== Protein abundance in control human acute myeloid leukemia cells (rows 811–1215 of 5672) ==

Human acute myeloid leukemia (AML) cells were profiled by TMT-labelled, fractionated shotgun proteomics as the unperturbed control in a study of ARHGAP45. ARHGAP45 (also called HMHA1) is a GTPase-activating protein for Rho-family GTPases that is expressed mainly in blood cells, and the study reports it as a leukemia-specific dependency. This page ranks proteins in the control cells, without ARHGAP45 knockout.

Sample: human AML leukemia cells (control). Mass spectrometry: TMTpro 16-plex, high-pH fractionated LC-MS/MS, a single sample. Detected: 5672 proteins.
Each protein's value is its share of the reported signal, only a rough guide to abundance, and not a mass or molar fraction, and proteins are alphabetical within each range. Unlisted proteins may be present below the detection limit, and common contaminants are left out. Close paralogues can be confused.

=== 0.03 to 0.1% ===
Testis tissue sperm-binding protein Li 64n (A0A140VKE7)
3-ketoacyl-CoA thiolase, mitochondrial (ACAA2) [P42765]
Activity-dependent neuroprotector homeobox protein (ADNP) [Q9H2P0]
Adenylosuccinate synthetase isozyme 2 (ADSS) [A0A024R5Q7]
Alkyldihydroxyacetonephosphate synthase, peroxisomal (AGPS) [O00116]
Activator of 90 kDa heat shock protein ATPase homolog 1 (AHSA1) [O95433]
Apoptotic protease-activating factor 1 (APAF1) [O14727]
AT-rich interactive domain-containing protein 1A (ARID1A) [A0A0S2Q0B1]
Set1/Ash2 histone methyltransferase complex subunit ASH2 (ASH2L) [Q9UBL3]
Cleavage and polyadenylation specificity factor subunit 5 (B2R6U8)
cDNA FLJ10529 fis, clone NT2RP2000965, highly similar to Targeting protein for Xklp2 (B3KM90)
cDNA FLJ10654 fis, clone NT2RP2005901, highly similar to FAST kinase domains-containing protein 2 (B3KMB8)
cDNA FLJ46788 fis, clone TRACH3028855, highly similar to Pseudouridylate synthase 7 homolog (B3KY42)
Annexin (B4DT77)
cDNA FLJ58394, highly similar to Platelet endothelial cell adhesion molecule (B7Z8Y6)
Bromodomain adjacent to zinc finger domain protein 1A (BAZ1A) [Q9NRL2]
Basigin (BSG) [A0A7P0TA85]
Coiled-coil domain-containing protein 22 (CCDC22) [A0A024QZ03]
Chromodomain-helicase-DNA-binding protein 1 (CHD1) [O14646]
Calcium homeostasis endoplasmic reticulum protein (CHERP) [Q8IWX8]
Coronin-1C (CORO1C) [Q9ULV4]
Cytochrome c oxidase subunit 2 (COX2) [Q5SB08]
Oxygen-dependent coproporphyrinogen-III oxidase, mitochondrial (CPOX) [P36551]
DEK oncogene (DNA binding), isoform CRA_b (DEK) [H0Y993]
Probable ATP-dependent RNA helicase DHX37 (DHX37) [Q8IY37]
Erlin-1 (ERLIN1) [O75477]
Extended synaptotagmin-2 (ESYT2) [A0A499FIX8]
Eukaryotic peptide chain release factor subunit 1 (ETF1) [P62495]
Exosome component 7, isoform CRA_a (EXOSC7) [A0A024R2T3]
Flap endonuclease 1 (FEN1) [Q6FHX6]
FK506-binding protein 15 (FKBP15) [Q5T1M5]
Histone H1.5 (H1-5) [P16401]
40S ribosomal protein S15a (H3BN98)
HCG1989366, isoform CRA_a (hCG_1989366) [A0A024R4X7]
Beta-hexosaminidase subunit beta (HEXB) [P07686]
Hydroxymethylglutaryl-CoA synthase (HMGCS1) [A0A024R059]
Integrator complex subunit 3 (INTS3) [Q68E01]
Voltage-gated potassium channel subunit beta-2 (KCNAB2) [A1PR14]
Kinetochore-associated protein 1 (KNTC1) [P50748]
Endoribonuclease LACTB2 (LACTB2) [A0A024R811]
Prelamin-A/C (LMNA) [A0A6Q8PFJ0]
DNA replication licensing factor MCM7 (MCM7) [P33993]
Malate dehydrogenase, cytoplasmic (MDH1) [P40925]
DNA mismatch repair protein Msh2 (MSH2) [P43246]
Myosin light polypeptide 6 (MYL6) [G8JLA2]
Unconventional myosin-Ig (MYO1G) [B0I1T2]
Gamma-soluble NSF attachment protein (NAPG) [Q99747]
Nck-associated protein 1-like (NCKAP1L) [P55160]
Nucleolar protein 8 (NOL8) [F5H101]
Succinyl-CoA:3-ketoacid coenzyme A transferase 1, mitochondrial (OXCT1) [P55809]
Pescadillo homolog (PES1) [O00541]
PHD finger protein 3 (PHF3) [Q92576]
Serine/threonine-protein phosphatase 4 regulatory subunit 3A (PPP4R3A) [Q6IN85]
Serine/threonine-protein kinase PRP4 homolog (PRP4K) [Q13523]
Proteasome subunit beta type-2 (PSMB2) [P49721]
26S proteasome non-ATPase regulatory subunit 6 (PSMD6) [Q15008]
Prostaglandin E synthase 2 (PTGES2) [Q9H7Z7]
Tyrosine-protein phosphatase non-receptor type 11 (PTPN11) [Q06124]
Histone-binding protein RBBP4 (RBBP4) [Q09028]
RNA-binding protein 25 (RBM25) [P49756]
CHC1 protein (RCC1) [Q5T081]
Large ribosomal subunit protein eL14 (RPL14) [P50914]
Ribosomal protein L15 (RPL15) [A0A024R2Q4]
60S ribosomal protein L28 (RPL28) [H0YKD8]
Small ribosomal subunit protein eS27 (RPS27) [P42677]
40S ribosomal protein S5 (RPS5) [M0R0F0]
Regulatory-associated protein of mTOR (RPTOR) [Q8N122]
Ribosomal RNA processing protein 1 homolog B (RRP1B) [Q14684]
RNA polymerase-associated protein RTF1 homolog (RTF1) [Q92541]
Sacsin (SACS) [Q9NZJ4]
Protein SDA1 homolog (SDAD1) [Q9NVU7]
Succinate dehydrogenase [ubiquinone] flavoprotein subunit, mitochondrial (SDHA) [P31040]
Sentrin-specific protease 6 (SENP6) [Q9GZR1]
C-Jun-amino-terminal kinase-interacting protein 4 (SPAG9) [O60271]
Serine/threonine-protein kinase 4 (STK4) [Q13043]
Succinate--CoA ligase (SUCLA2) [A0A2R8Y6Y7]
Succinate--CoA ligase [GDP-forming] subunit beta, mitochondrial (SUCLG2) [Q96I99]
ATP-dependent RNA helicase SUPV3L1, mitochondrial (SUPV3L1) [Q8IYB8]
Deoxyribonuclease TATDN1 (TATDN1) [E5RG17]
F-box-like/WD repeat-containing protein TBL1XR1 (TBL1XR1) [Q9BZK7]
Transmembrane emp24 domain-containing protein 10 (TMED10) [P49755]
Gamma-tubulin complex component 2 (TUBGCP2) [Q9BSJ2]
Protein disulfide-isomerase (TXNDC5) [Q86UY0]
Nucleolar transcription factor 1 (UBTF) [E9PKP7]
Ubiquitin carboxyl-terminal hydrolase 14 (USP14) [P54578]
Non-selective voltage-gated ion channel VDAC2 (VDAC2) [P45880]
14-3-3 protein gamma (YWHAG) [P61981]
Zinc finger CCHC domain-containing protein 8 (ZCCHC8) [Q6NZY4]
Zinc finger MYM-type protein 4 (ZMYM4) [Q5VZL5]

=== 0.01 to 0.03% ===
Proteasome subunit alpha type (A0A109NGN6)
Thioredoxin domain-containing protein 17 (A0A140VJY7)
Leukotriene A(4) hydrolase (A0A140VK27)
Vacuolar proton pump subunit B (A0A140VK65)
Kinesin-like protein (A0A140VKF1)
Superkiller complex protein 2 (A0A1U9X8J2)
PRRC2A (A0A1U9X982)
Pyruvate dehydrogenase E1 component subunit beta (A0A384MDR8)
60S ribosomal protein L13a (A0A384ME37)
Epididymis secretory sperm binding protein (A0A384N5Z8)
Epididymis secretory sperm binding protein (A0A384P5U2)
cDNA FLJ75774, highly similar to Homo sapiens lectin, mannose-binding 2 (LMAN2), mRNA (A8K7T4)
Rho GTPase activating protein (A9UK01)
AP2-associated protein kinase 1 (AAK1) [A0A096LP25]
ATP-binding cassette sub-family B member 10, mitochondrial (ABCB10) [Q9NRK6]
Active breakpoint cluster region-related protein (ABR) [I3L4Y1]
Acyl-Coenzyme A dehydrogenase, C-2 to C-3 short chain (ACADS) [E5KSD5]
Acyl-CoA dehydrogenase short/branched chain isoform 1 (ACADSB) [A0A0S2Z3P9]
Adhesion G protein-coupled receptor E5 (ADGRE5) [P48960]
G protein-coupled receptor kinase (ADRBK1) [A0A0S2Z392]
Afadin (AFDN) [J3KN01]
Aldo-keto reductase family 1 member B1 (AKR1B1) [P15121]
Aldehyde dehydrogenase family 16 member A1 (ALDH16A1) [Q8IZ83]
Retinaldehyde dehydrogenase 3 (ALDH1A3) [P47895]
Anaphase-promoting complex subunit 5 (ANAPC5) [Q9UJX4]
Annexin A11 (ANXA11) [P50995]
AP-2 complex subunit alpha-2 (AP2A2) [O94973]
AP-3 complex subunit mu-1 (AP3M1) [Q9Y2T2]
DNA-(apurinic or apyrimidinic site) endonuclease (APEX1) [Q5TZP7]
Apoptosis inhibitor 5 (API5) [Q9BZZ5]
NAD(P)H-hydrate epimerase (APOA1BP) [B4DP80]
Arf-GAP with Rho-GAP domain, ANK repeat and PH domain-containing protein 1 (ARAP1) [Q96P48]
ADP-ribosylation factor guanine nucleotide-exchange factor 1(Brefeldin A-inhibited), isoform CRA_a (ARFGEF1) [A0A024R7X0]
ARHG protein (ARHG) [Q6ICQ8]
AT-rich interactive domain-containing protein 3A (ARID3A) [Q99856]
Armadillo repeat-containing protein 6 (ARMC6) [Q6NXE6]
Damage-control phosphatase ARMT1 (ARMT1) [Q9H993]
N-acylsphingosine amidohydrolase (Acid ceramidase) 1, isoform CRA_c (ASAH1) [D3DSQ1]
ATPase family AAA domain-containing protein 3A (ATAD3A) [Q9NVI7]
ATP synthase peripheral stalk subunit b, mitochondrial (ATP5PB) [P24539]
ATP synthase peripheral stalk subunit OSCP, mitochondrial (ATP5PO) [P48047]
Ataxin-2-like protein (ATXN2L) [Q8WWM7]
Peptidylprolyl isomerase (B2R8G6)
cDNA, FLJ94230, highly similar to Homo sapiens thioredoxin-like 1 (TXNL1), mRNA (B2R960)
DNA primase (B2RBY4)
cDNA, FLJ96114, highly similar to Homo sapiens bromodomain and WD repeat domain containing 2 (BRWD2), mRNA (B2RCJ6)
cDNA FLJ10528 fis, clone NT2RP2000943, highly similar to Protein transport protein Sec24D (B3KM89)
5'-3' exoribonuclease (B3KMC9)
HBS1-like protein (B3KNB9)
cDNA FLJ32640 fis, clone SYNOV2001033, highly similar to U3 small nucleolar RNA-associated protein 6 homolog (B3KQ21)
cDNA FLJ46581 fis, clone THYMU3043200, highly similar to Splicing factor 3A subunit 3 (B3KY12)
Programmed cell death protein 4 (B4DKX4)
1,4-alpha-glucan branching enzyme (B4DUF1)
F-actin-capping protein subunit beta (B4DWA6)
Protein arginine methyltransferase NDUFAF7 (B4DXV9)
cDNA FLJ61192, highly similar to Erythrocyte band 7 integral membrane protein (B4DZK8)
Alpha-mannosidase (B4E0K9)
cDNA FLJ61021, highly similar to Far upstream element-binding protein 1 (B4E0X8)
Large proline-rich protein BAG6 (BAG6) [A0A024RCR6]
Pre-mRNA-splicing factor SPF27 (BCAS2) [B2R7W3]
Branched-chain-amino-acid aminotransferase (BCAT1) [A0A024RAV0]
Bcl-2-associated transcription factor 1 (BCLAF1) [Q9NYF8]
Biorientation of chromosomes in cell division protein 1-like 1 (BOD1L1) [Q8NFC6]
Tyrosine-protein kinase BTK (BTK) [Q06187]
Mitotic checkpoint protein BUB3 (BUB3) [O43684]
Macrophage-capping protein (CAPG) [P40121]
Calpain-1 catalytic subunit (CAPN1) [P07384]
F-actin-capping protein subunit alpha-1 (CAPZA1) [P52907]
PAT complex subunit CCDC47 (CCDC47) [Q96A33]
Cell division cycle protein 16 homolog (CDC16) [Q13042]
Parafibromin (CDC73) [Q6P1J9]
Cyclin-dependent kinase 1 (CDK1) [P06493]
Cyclin-dependent kinase 11B (CDK11B) [P21127]
Cyclin-dependent kinase 6 (CDK6) [Q00534]
CDKN2A-interacting protein (CDKN2AIP) [Q9NXV6]
Cyclic GMP-AMP synthase (CGAS) [Q8N884]
Chromodomain-helicase-DNA-binding protein 3 (CHD3) [Q12873]
Charged multivesicular body protein 7 (CHMP7) [Q8WUX9]
Cleavage and polyadenylation specificity factor subunit 1 (CPSF1) [Q10570]
Cleavage and polyadenylation specificity factor subunit 6 (CPSF6) [Q16630]
Carnitine O-palmitoyltransferase 2, mitochondrial (CPT2) [P23786]
Tyrosine-protein kinase CSK (CSK) [P41240]
Cleavage stimulation factor subunit 3 (CSTF3) [Q12996]
CWF19-like protein 1 (CWF19L1) [Q69YN2]
Dynactin 2 (P50), isoform CRA_c (DCTN2) [A0A384MDU9]
Probable ATP-dependent RNA helicase DDX10 (DDX10) [Q13206]
ATP-dependent RNA helicase DDX19A (DDX19A) [I3L0H8]
RNA helicase (DDX23) [A0A024R0Z3]
Probable ATP-dependent RNA helicase DDX27 (DDX27) [Q96GQ7]
Peroxisomal 2,4-dienoyl-CoA reductase [(3E)-enoyl-CoA-producing] (DECR2) [Q9NUI1]
DENN domain-containing protein 3 (DENND3) [E9PF32]
Pre-mRNA-splicing factor ATP-dependent RNA helicase DHX16 (DHX16) [O60231]
Dimethyladenosine transferase (DIMT1) [Q9UNQ2]
Uncharacterized protein DKFZp686A111 (DKFZp686A111) [Q6AHZ7]
Calcium-transporting ATPase (DKFZp686M088) [Q68DH9]
Acetyltransferase component of pyruvate dehydrogenase complex (DLAT) [A0A7P0TBE2]
DnaJ homolog subfamily A member 1 (DNAJA1) [P31689]
DnaJ homolog subfamily C member 9 (DNAJC9) [Q8WXX5]
Dynamin-1-like protein (DNM1L) [O00429]
dTMP kinase (DTYMK) [Q6FGU2]
Cytoplasmic dynein 1 light intermediate chain 1 (DYNC1LI1) [Q9Y6G9]
Dysferlin (DYSF) [O75923]
Elongation factor 1-gamma (EEF1G) [P26641]
EF-hand domain family, member D2, isoform CRA_a (EFHD2) [A0A024QZ77]
EH-domain containing 4, isoform CRA_a (EHD4) [A0A024R9N6]
Eukaryotic translation initiation factor 1A, Y-chromosomal (EIF1AY) [O14602]
Eukaryotic translation initiation factor 3 subunit G (EIF3G) [Q6IAM0]
Eukaryotic translation initiation factor 4E (EIF4E) [Q32Q75]
Eukaryotic translation initiation factor 4 gamma 3 (EIF4G3) [A0A8I5KV92]
Eukaryotic translation initiation factor 5A-1 (EIF5A) [P63241]
Elongator complex protein 2 (ELP2) [Q6IA86]
ER membrane protein complex subunit 1 (EMC1) [A0A8I5KW55]
S-formylglutathione hydrolase (ESD) [A0A140VJJ2]
Electron transfer flavoprotein subunit beta (ETFB) [P38117]
Exocyst complex component Sec8 (EXOC4) [Q6NX51]
Exocyst complex component 5 (EXOC5) [A0A0A0MSI8]
Exocyst complex component 7 (EXOC7) [A0A0A0MSB8]
FAS-associated factor 1 (FAF1) [Q9UNN5]
Phenylalanine--tRNA ligase alpha subunit (FARSA) [K7ER00]
FBL protein (FBL) [Q96BS4]
Peptidyl-prolyl cis-trans isomerase FKBP5 (FKBP5) [Q13451]
Protein flightless-1 homolog (FLII) [Q13045]
FNBP1 protein (FNBP1) [B7ZL14]
GTPase-activating protein and VPS9 domain-containing protein 1 (GAPVD1) [Q14C86]
Golgi-associated PDZ and coiled-coil motif-containing protein (GOPC) [Q9HD26]
Growth factor receptor-bound protein 2 (GRB2) [P62993]
Transcription initiation factor IIB (GTF2B) [Q00403]
HCG2001986, isoform CRA_a (hCG_2001986) [A0A024R5X2]
HCG31253, isoform CRA_a (hCG_31253) [A0A024R8A7]
6-phosphogluconolactonase (HEL-S-304) [A0A0K0K1K7]
Epididymis secretory protein Li 310 (HEL-S-310) [V9HW01]
Nicotinate-nucleotide pyrophosphorylase [carboxylating] (HEL-S-90n) [V9HWJ5]
Sorbitol dehydrogenase (HEL-S-95n) [V9HW89]
Epididymis luminal protein 20 (HEL20) [V9HWF9]
Probable E3 ubiquitin-protein ligase HERC4 (HERC4) [Q5GLZ8]
Heterogeneous nuclear ribonucleoprotein L-like (HNRNPLL) [Q8WVV9]
Hypoxanthine phosphoribosyltransferase (HPRT1) [A0A140VJL3]
Epididymis secretory sperm binding protein (HSD17B10) [A0A0S2Z410]
Estradiol 17-beta-dehydrogenase 11 (HSD17B11) [Q8NBQ5]
Heat shock 70 kDa protein 13 (HSPA13) [P48723]
10 kDa heat shock protein, mitochondrial (HSPE1-MOB4) [S4R3N1]
Interferon, gamma-inducible protein 16, isoform CRA_a (IFI16) [D3DUZ3]
Integrin-linked kinase-associated serine/threonine phosphatase 2C (ILKAP) [Q9H0C8]
Integrator complex subunit 9 (INTS9) [Q9NV88]
Importin-9 (IPO9) [Q96P70]
IST1 homolog (IST1) [P53990]
KIAA1033 protein (KIAA1033) [B7ZKT9]
Kynurenine--oxoglutarate transaminase 3 (KYAT3) [Q6YP21]
LanC-like protein 2 (LANCL2) [Q9NS86]
Leucine--tRNA ligase, mitochondrial (LARS2) [Q15031]
DNA ligase 3 (LIG3) [P49916]
DISP complex protein LRCH3 (LRCH3) [Q96II8]
Volume-regulated anion channel subunit LRRC8C (LRRC8C) [Q8TDW0]
Tyrosine-protein kinase (LYN) [Q6NUK7]
Microtubule-associated protein RP/EB family member 1 (MAPRE1) [Q15691]
NAD-dependent malic enzyme, mitochondrial (ME2) [P23368]
Mediator of RNA polymerase II transcription subunit 1 (MED1) [Q15648]
Methionine aminopeptidase 2 (METAP2) [A0A140VJE3]
Mitochondrial intermediate peptidase (MIPEP) [Q99797]
Large ribosomal subunit protein uL1m (MRPL1) [Q9BYD6]
Large ribosomal subunit protein mL49 (MRPL49) [Q13405]
Mitochondrial ribosomal protein S27, isoform CRA_a (MRPS27) [A0A024RAJ1]
Metastasis-associated protein MTA1 (MTA1) [Q13330]
Mitochondrial carrier homolog 2 (MTCH2) [Q9Y6C9]
Serine/threonine-protein kinase mTOR (MTOR) [P42345]
Methylmalonyl-CoA mutase, mitochondrial (MUT) [A0A2S1PH20]
Myosin regulatory light chain 12B (MYL12B) [O14950]
Unconventional myosin-Ic (MYO1C) [O00159]
Putative oxidoreductase GLYR1 (N-PAC) [D3DUE6]
N-alpha-acetyltransferase 25, NatB auxiliary subunit (NAA25) [Q14CX7]
NAD kinase 2, mitochondrial (NADK2) [Q4G0N4]
NEDD8-activating enzyme E1 regulatory subunit (NAE1) [Q13564]
Nicotinamide phosphoribosyltransferase (NAMPT) [A0A7P0T9I9]
Condensin-2 complex subunit D3 (NCAPD3) [P42695]
Condensin complex subunit 2 (NCAPH) [E9PHA2]
Kinetochore protein NDC80 (NDC80) [A8K031]
Nuclear factor NF-kappa-B p105 subunit (NFKB1) [P19838]
Omega-amidase NIT2 (NIT2) [Q9NQR4]
60S ribosomal export protein NMD3 (NMD3) [Q96D46]
N-myc-interactor (NMI) [Q13287]
Nucleolar complex protein 4 homolog (NOC4L) [Q9BVI4]
Nardilysin (NRDC) [G3V1R5]
NudC domain-containing protein 1 (NUDCD1) [Q96RS6]
Nuclear pore complex protein Nup160 (NUP160) [Q12769]
Nuclear pore membrane glycoprotein 210 (NUP210) [Q8TEM1]
Nuclear pore complex protein Nup88 (NUP88) [Q99567]
Nuclear valosin-containing protein-like (NVL) [O15381]
Polyadenylate-binding protein 2 (PABPN1) [Q86U42]
Pyridoxal-dependent decarboxylase domain-containing protein 1 (PDXDC1) [Q6P996]
Serine/threonine-protein phosphatase PGAM5, mitochondrial (PGAM5) [Q96HS1]
PH-interacting protein (PHIP) [Q8WWQ0]
Phosphoinositide 3-kinase adapter protein 1 (PIK3AP1) [Q6ZUJ8]
Presequence protease, mitochondrial (PITRM1) [Q5JRX3]
Pleckstrin (PLEK) [P08567]
DNA polymerase (POLA1) [A6NMQ1]
Polymerase delta-interacting protein 3 (POLDIP3) [Q9BY77]
DNA-directed RNA polymerase subunit beta (POLR2B) [C9J2Y9]
DNA-directed RNA polymerase III subunit RPC1 (POLR3A) [O14802]
Serine/threonine-protein phosphatase 2A catalytic subunit alpha isoform (PPP2CA) [P67775]
Serine/threonine-protein phosphatase 6 catalytic subunit (PPP6C) [O00743]
cAMP-dependent protein kinase type I-alpha regulatory subunit (PRKAR1A) [P10644]
Pre-mRNA-processing factor 40 homolog A (PRPF40A) [O75400]
Proteasome subunit alpha type-1 (PSMA1) [P25786]
Proteasome subunit alpha type-2 (PSMA2) [P25787]
Proteasome subunit alpha type-3 (PSMA3) [P25788]
26S proteasome regulatory subunit 6B (PSMC4) [P43686]
26S proteasome non-ATPase regulatory subunit 12 (PSMD12) [O00232]
26S proteasome non-ATPase regulatory subunit 4 (PSMD4) [Q5VWC4]
Prostaglandin E synthase 3 (Cytosolic), isoform CRA_a (PTGES3) [A0A024RB32]
Pseudouridylate synthase 1 homolog (PUS1) [Q9Y606]
Apoptosis-associated speck-like protein containing a CARD (PYCARD) [Q9ULZ3]
Phosphatidylinositol-4,5-bisphosphate 3-kinase (Q1WIR0)
NSFL1 cofactor p47 (Q53FE8)
RNA helicase (Q53HB9)
Sorting nexin-1 (Q53HL9)
Ras-related protein Rab-11B (RAB11B) [Q15907]
RAB5C, member RAS oncogene family, isoform CRA_a (RAB5C) [A0A024R1U4]
Ras-related protein Rap-1b (RAP1B) [F5GZG1]
RNA-binding protein 15 (RBM15) [A0A499FJY3]
Probable RNA-binding protein 19 (RBM19) [Q9Y4C8]
RNA-binding protein 26 (RBM26) [Q5T8P6]
RNA-binding protein 27 (RBM27) [Q9P2N5]
RNA-binding protein 39 (RBM39) [Q14498]
Radixin (RDX) [A0A2R8Y5S7]
RET tyrosine kinase receptor (RET) [Q9UMQ4]
Epididymis secretory sperm binding protein (RHOA) [A0A024R324]
Mitochondrial Rho GTPase 2 (RHOT2) [Q8IXI1]
Regulator of microtubule dynamics protein 1 (RMDN1) [Q96DB5]
2-5A-dependent ribonuclease (RNASEL) [Q05823]
Large ribosomal subunit protein uL11 (RPL12) [P30050]
Ribosomal protein L19 (RPL19) [A0A7I2YQG2]
Large ribosomal subunit protein P2 (RPLP2) [P05387]
Regulation of nuclear pre-mRNA domain-containing protein 2 (RPRD2) [Q5VT52]
Small ribosomal subunit protein uS13 (RPS18) [P62269]
40S ribosomal protein S24 (RPS24) [A0A2R8Y849]
40S ribosomal protein S8 (RPS8) [Q5JR94]
40S ribosomal protein S9 (RPS9) [A0A024R4M0]
Pseudouridylate synthase RPUSD2 (RPUSD2) [Q8IZ73]
RRP1 protein (RRP1) [Q6PJJ2]
Phosphatidylinositol-3-phosphatase SAC1 (SACM1L) [A0A5F9ZHN7]
Sorting and assembly machinery component 50 homolog (SAMM50) [Q9Y512]
Protein SCAF11 (SCAF11) [Q99590]
SCY1-like protein 2 (SCYL2) [Q6P3W7]
SEC63-like (S. cerevisiae) (SEC63) [A0A0S2Z5M1]
Selenide, water dikinase 1 (SEPHS1) [P49903]
Septin 9, isoform CRA_a (SEPT9) [A0A024R8V0]
Leukocyte elastase inhibitor (SERPINB1) [P30740]
Serpin H1 (SERPINH1) [A0A024R5K8]
Small glutamine-rich tetratricopeptide repeat-containing protein alpha (SGTA) [A0A7I2V2U2]
Leucine-rich repeat protein SHOC-2 (SHOC2) [Q9UQ13]
Superkiller complex protein 8 (SKIC8) [Q9GZS3]
S-phase kinase-associated protein 1 (SKP1) [P63208]
SWI/SNF related, matrix associated, actin dependent regulator of chromatin, subfamily c, member 2, isoform CRA_a (SMARCC2) [A0A024RB22]
SWI/SNF-related matrix-associated actin-dependent regulator of chromatin subfamily D member 2 (SMARCD2) [Q92925]
SWI/SNF-related matrix-associated actin-dependent regulator of chromatin subfamily E member 1 (SMARCE1) [Q969G3]
U1 small nuclear ribonucleoprotein 70 kDa (SNRP70) [A0A024QZD5]
Small nuclear ribonucleoprotein-associated protein (SNRPB) [Q15182]
SNW domain-containing protein 1 (SNW1) [Q6I9S2]
Sorting nexin-2 (SNX2) [O60749]
Sorting nexin-6 (SNX6) [Q9UNH7]
Superoxide dismutase (SOD2) [Q7Z7M4]
Msx2-interacting protein (SPEN) [Q96T58]
Splicing regulatory glutamine/lysine-rich protein 1 (SREK1) [Q8WXA9]
SRSF protein kinase 1 (SRPK1) [H3BLV9]
Serine/arginine-rich-splicing factor 4 (SRSF4) [A0A0D9SEM4]
Serine/arginine-rich splicing factor 9 (SRSF9) [Q13242]
Single-stranded DNA-binding protein (SSBP1) [A4D1U3]
Signal transducing adapter molecule 2 (STAM2) [O75886]
Signal transducer and activator of transcription 3 (STAT3) [P40763]
Signal transducer and activator of transcription (STAT6) [A0A1W2PNW1]
Double-stranded RNA-binding protein Staufen homolog 2 (STAU2) [A0A024R7X7]
Syntaxin-7 (STX7) [O15400]
Protein SGT1 homolog (SUGT1) [Q9Y2Z0]
Switch-associated protein 70 (SWAP70) [Q9UH65]
Tyrosine-protein kinase SYK (SYK) [P43405]
TBC1 domain family member 15 (TBC1D15) [Q8TC07]
Tubulin-specific chaperone E (TBCE) [Q15813]
Transcription elongation factor (TCEA1) [A0A1W2PPZ5]
Transcription elongation regulator 1 (TCERG1) [A0A7P0T8N8]
TAR DNA-binding protein 43 (TDP43) [A0A0A0N0L3]
Trans-Golgi network integral membrane protein 2 (TGOLN2) [O43493]
Transportin 2 (Importin 3, karyopherin beta 2b), isoform CRA_b (TNPO2) [A0A024R7F7]
Mitochondrial import receptor subunit TOM22 homolog (TOMM22) [Q9NS69]
Mitochondrial import receptor subunit TOM70 (TOMM70) [O94826]
DNA topoisomerase 2-binding protein 1 (TOPBP1) [Q92547]
Trafficking protein particle complex subunit 8 (TRAPPC8) [J3QQJ5]
Tripartite motif-containing 33, isoform CRA_a (TRIM33) [A0A024R0F6]
Tripartite motif-containing protein 72 (TRIM72) [Q6ZMU5]
tRNA methyltransferase 10 homolog C (TRMT10C) [Q7L0Y3]
tRNA (guanine(37)-N(1))-methyltransferase (TRMT5) [Q32P41]
Elongation factor Ts, mitochondrial (TSFM) [P43897]
Tumor susceptibility gene 101 protein (TSG101) [Q99816]
Translin-associated factor X, isoform CRA_c (TSNAX) [A0A024R3V8]
Twinfilin-2 (TWF2) [Q6IBS0]
Splicing factor U2AF 65 kDa subunit (U2AF2) [P26368]
U2 snRNP-associated SURP motif-containing protein (U2SURP) [O15042]
UDP-N-acetylhexosamine pyrophosphorylase (UAP1) [Q16222]
NEDD8-activating enzyme E1 catalytic subunit (UBA3) [Q8TBC4]
Ubiquitin-like modifier-activating enzyme 7 (UBA7) [P41226]
Ubiquitin-protein ligase E3A (UBE3A) [Q05086]
E3 ubiquitin-protein ligase UHRF1 (UHRF1) [Q96T88]
Unhealthy ribosome biogenesis protein 2 homolog (URB2) [Q14146]
U3 small nucleolar RNA-associated protein 4 homolog (UTP4) [Q969X6]
Utrophin (UTRN) [P46939]
Vasodilator-stimulated phosphoprotein isoform 2 (VASP) [A0A0S2Z4N8]
Protein virilizer homolog (VIRMA) [Q69YN4]
Vacuolar protein sorting-associated protein 29 (VPS29) [F8VXU5]
Vesicle-fusing ATPase (VPS4B) [A0A024R2C5]
WD repeat and FYVE domain containing 1, isoform CRA_a (WDFY1) [A0A024R488]
WD repeat-containing protein 43 (WDR43) [Q15061]
WD repeat-containing protein 5 (WDR5) [P61964]
Xaa-Pro aminopeptidase 1 (XPNPEP1) [Q9NQW7]
14-3-3 protein beta/alpha (YWHAB) [P31946]
14-3-3 protein theta (YWHAQ) [P27348]
Zinc finger E-box-binding homeobox 2 (ZEB2) [A0A1B0GV02]
Zinc-regulated GTPase metalloprotein activator 1A (ZNG1A) [Q9BRT8]